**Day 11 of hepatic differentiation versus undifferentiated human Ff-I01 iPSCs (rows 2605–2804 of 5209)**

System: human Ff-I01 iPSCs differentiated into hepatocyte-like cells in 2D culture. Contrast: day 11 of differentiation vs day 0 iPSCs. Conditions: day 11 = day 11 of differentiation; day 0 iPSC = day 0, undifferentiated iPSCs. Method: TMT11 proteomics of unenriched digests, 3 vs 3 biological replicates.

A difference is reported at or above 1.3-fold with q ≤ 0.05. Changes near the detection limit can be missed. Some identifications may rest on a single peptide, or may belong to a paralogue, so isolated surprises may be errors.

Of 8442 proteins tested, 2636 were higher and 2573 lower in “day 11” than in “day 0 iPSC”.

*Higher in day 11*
  SOD2 | 2.3x, 3/3 agree
  GLMP | 2.3x, 3/3 agree
  RAB43 | 2.3x, 3/3 agree
  AGT | 2.3x, 3/3 agree
  PEX13 | 2.3x, 3/3 agree
  CD59 | 2.3x, 3/3 agree
  FTL | 2.3x, 3/3 agree
  TIRAP | 2.3x, 3/3 agree
  TOLLIP | 2.3x, 3/3 agree
  REEP4 | 2.3x, 3/3 agree
  RIT1 | 2.3x, 3/3 agree
  ST7 | 2.3x, 3/3 agree
  TMEM189 | 2.3x, 3/3 agree
  SPINK1 | 2.3x, 3/3 agree
  PBXIP1 | 2.3x, 3/3 agree
  GOSR2 | 2.3x, 3/3 agree
  CEMIP2 | 2.3x, 3/3 agree
  EOMES | 2.3x, 3/3 agree
  SMIM7 | 2.3x, 3/3 agree
  HS6ST1 | 2.3x, 2/2 agree
  TRMU | 2.3x, 3/3 agree
  SPTY2D1 | 2.3x, 3/3 agree
  LRCH4 | 2.3x, 3/3 agree
  AGMAT | 2.3x, 3/3 agree
  BAK1 | 2.3x, 3/3 agree
  PTGR3 | 2.3x, 3/3 agree
  DCBLD2 | 2.3x, 3/3 agree
  LCORL | 2.3x, 2/2 agree
  C6orf120 | 2.3x, 3/3 agree
  SDF2 | 2.3x, 3/3 agree
  LMAN2L | 2.3x, 3/3 agree
  COMMD3 | 2.3x, 3/3 agree
  ACVR1B | 2.3x, 3/3 agree
  LRRC8E | 2.3x, 3/3 agree
  HMGN1 | 2.3x, 3/3 agree
  CNNM2 | 2.3x, 3/3 agree
  CLU | 2.3x, 3/3 agree
  TMEM14C | 2.3x, 3/3 agree
  C17orf62 | 2.3x, 3/3 agree
  PDE3B | 2.3x, 2/2 agree
  MFSD1 | 2.3x, 2/2 agree
  CACHD1 | 2.3x, 3/3 agree
  CDS2 | 2.3x, 3/3 agree
  MTCH2 | 2.3x, 3/3 agree
  EEA1 | 2.3x, 3/3 agree
  ZFAND2B | 2.3x, 3/3 agree
  MYADM | 2.3x, 3/3 agree
  ARRDC3 | 2.3x, 2/2 agree
  ZDHHC20 | 2.3x, 3/3 agree
  PPIB | 2.3x, 3/3 agree
  MMAA | 2.3x, 3/3 agree
  SLC35B1 | 2.3x, 2/2 agree
  TNFAIP3 | 2.3x, 3/3 agree
  DGCR2 | 2.3x, 3/3 agree
  CTNNA1 | 2.3x, 3/3 agree
  CCM2 | 2.2x, 3/3 agree
  VDAC3 | 2.2x, 3/3 agree
  UBIAD1 | 2.2x, 3/3 agree
  MIEF2 | 2.2x, 3/3 agree
  FIGNL2 | 2.2x, 3/3 agree
  ETFB | 2.2x, 3/3 agree
  STOM | 2.2x, 3/3 agree
  RP2 | 2.2x, 3/3 agree
  CFB | 2.2x, 3/3 agree
  RAC3 | 2.2x, 3/3 agree
  POMGNT2 | 2.2x, 2/2 agree
  MFAP3 | 2.2x, 3/3 agree
  SLC26A11 | 2.2x, 3/3 agree
  CCNY | 2.2x, 3/3 agree
  RFT1 | 2.2x, 3/3 agree
  ACAD11 | 2.2x, 3/3 agree
  GOLGA3 | 2.2x, 3/3 agree
  PNPLA2 | 2.2x, 3/3 agree
  NRAS | 2.2x, 3/3 agree
  MFSD3 | 2.2x, 3/3 agree
  SYPL1 | 2.2x, 3/3 agree
  TM9SF3 | 2.2x, 3/3 agree
  PALS1 | 2.2x, 3/3 agree
  GGT7 | 2.2x, 3/3 agree
  CNST | 2.2x, 2/2 agree
  INTS6L | 2.2x, 3/3 agree
  ENDOG | 2.2x, 3/3 agree
  MOGS | 2.2x, 3/3 agree
  REEP1 | 2.2x, 3/3 agree
  RAB11FIP4 | 2.2x, 3/3 agree
  HNRNPR | 2.2x, 3/3 agree
  VDAC1 | 2.2x, 3/3 agree
  PLA2G15 | 2.2x, 3/3 agree
  SLC30A10 | 2.2x, 2/2 agree
  NRM | 2.2x, 3/3 agree
  NEMP1 | 2.2x, 3/3 agree
  LGALS3 | 2.2x, 3/3 agree
  SLC7A6 | 2.2x, 3/3 agree
  ZFHX3 | 2.2x, 2/2 agree
  MYO5B | 2.2x, 3/3 agree
  TMEM115 | 2.2x, 3/3 agree
  PHLDB3 | 2.2x, 3/3 agree
  STX8 | 2.2x, 3/3 agree
  SUMF1 | 2.2x, 3/3 agree
  DLAT | 2.2x, 3/3 agree

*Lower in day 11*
  PARG | 2x, 3/3 agree
  THG1L | 2x, 3/3 agree
  SMARCAD1 | 2x, 3/3 agree
  CDC27 | 2x, 3/3 agree
  HK2 | 2x, 3/3 agree
  SMG9 | 2x, 3/3 agree
  OFD1 | 2x, 3/3 agree
  PARP1 | 2x, 3/3 agree
  UBXN7 | 2x, 3/3 agree
  MAP3K4 | 2x, 3/3 agree
  ASNSD1 | 2x, 3/3 agree
  RBPJ | 2x, 3/3 agree
  ILRUN | 2x, 3/3 agree
  FSTL1 | 2x, 3/3 agree
  ATG4B | 2x, 3/3 agree
  JADE3 | 2x, 3/3 agree
  KLHDC3 | 2x, 3/3 agree
  C15orf40 | 2x, 3/3 agree
  COPS2 | 2x, 3/3 agree
  PPCDC | 2x, 3/3 agree
  PAK1IP1 | 2x, 3/3 agree
  MACIR | 2x, 2/2 agree
  PAFAH1B2 | 2x, 3/3 agree
  NOTCH1 | 2x, 2/2 agree
  QRICH1 | 2x, 3/3 agree
  TRMT1L | 2x, 3/3 agree
  C9orf40 | 2x, 3/3 agree
  CCT2 | 2x, 3/3 agree
  HDHD1 | 2x, 3/3 agree
  GABPB1 | 2x, 3/3 agree
  SELENBP1 | 2x, 3/3 agree
  NAP1L4 | 2x, 3/3 agree
  TCP1 | 2x, 3/3 agree
  YWHAG | 2x, 3/3 agree
  BBS9 | 2x, 2/2 agree
  OTUD6B | 2x, 3/3 agree
  CTDP1 | 2x, 3/3 agree
  PEX1 | 2x, 3/3 agree
  RBM24 | 2x, 3/3 agree
  HSBP1 | 2x, 3/3 agree
  CROCC | 2x, 3/3 agree
  EIF3B | 2x, 3/3 agree
  ATAD5 | 2x, 2/2 agree
  DHX36 | 2x, 3/3 agree
  DDX11 | 2x, 3/3 agree
  PNPO | 2x, 3/3 agree
  RAB34 | 2x, 3/3 agree
  MADD | 2x, 3/3 agree
  FAM111B | 2x, 3/3 agree
  RHEB | 2x, 3/3 agree
  H0Y980 (Uncharacterized protein) | 2x, 3/3 agree
  ELP4 | 2x, 3/3 agree
  DPCD | 2x, 3/3 agree
  CAND1 | 2x, 3/3 agree
  FCHSD1 | 2x, 3/3 agree
  ACTN1 | 2x, 3/3 agree
  RAB19 | 2x, 3/3 agree
  NTHL1 | 2x, 3/3 agree
  UQCR11 | 2x, 3/3 agree
  RPLP1 | 2x, 3/3 agree
  DDX19B | 2x, 3/3 agree
  APEH | 2x, 3/3 agree
  UBA6 | 2x, 3/3 agree
  CYCS | 2x, 3/3 agree
  WARS1 | 2x, 3/3 agree
  PFKM | 2x, 3/3 agree
  CNN1 | 2x, 3/3 agree
  CLUH | 2x, 3/3 agree
  DSTN | 2x, 3/3 agree
  VBP1 | 2x, 3/3 agree
  CMIP | 2x, 3/3 agree
  MYD88 | 2x, 3/3 agree
  LCMT1 | 2x, 3/3 agree
  CD44 | 2x, 3/3 agree
  WDR1 | 1.9x, 3/3 agree
  CYRIB | 1.9x, 3/3 agree
  SUB1 | 1.9x, 3/3 agree
  EIF5B | 1.9x, 3/3 agree
  NTAN1 | 1.9x, 2/2 agree
  MPP2 | 1.9x, 3/3 agree
  TRMT5 | 1.9x, 3/3 agree
  MAP1LC3A | 1.9x, 3/3 agree
  MPDZ | 1.9x, 3/3 agree
  RPAP1 | 1.9x, 3/3 agree
  NQO2 | 1.9x, 3/3 agree
  TTC12 | 1.9x, 3/3 agree
  PDLIM5 | 1.9x, 3/3 agree
  IFT57 | 1.9x, 3/3 agree
  MAP2K6 | 1.9x, 3/3 agree
  NPEPPS | 1.9x, 3/3 agree
  RANBP3 | 1.9x, 3/3 agree
  ADI1 | 1.9x, 3/3 agree
  ASPSCR1 | 1.9x, 3/3 agree
  RAP1GAP2 | 1.9x, 3/3 agree
  UEVLD | 1.9x, 3/3 agree
  POU2F1 | 1.9x, 3/3 agree
  SETMAR | 1.9x, 3/3 agree
  EPRS1 | 1.9x, 3/3 agree
  DNAAF10 | 1.9x, 3/3 agree
  MAP2K2 | 1.9x, 3/3 agree